# Caenorhabditis elegans gkow-1, G-patch domain and KOW motifs-containing protein homolog 1 [Q21924]

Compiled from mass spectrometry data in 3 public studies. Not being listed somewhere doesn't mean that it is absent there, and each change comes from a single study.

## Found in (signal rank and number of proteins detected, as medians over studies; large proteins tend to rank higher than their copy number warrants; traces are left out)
- young adult; #3700 of 5400 (1 study)

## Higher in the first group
- 200 µg/mL silica nanoparticles vs water mock control [whole 4-day-old adult Caenorhabditis elegans EG1285 unc-47p::GFP GABAergic reporter worms]: 1.6× (n=6)

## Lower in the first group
- day 5 vs day 1 of adulthood, wild type [whole adult C. elegans worms]: 5× (n=4)
- daf-2(e1370) vs wild type, both at day 15 of adulthood [whole adult C. elegans worms]: quantified only in WT day 15 (n=4)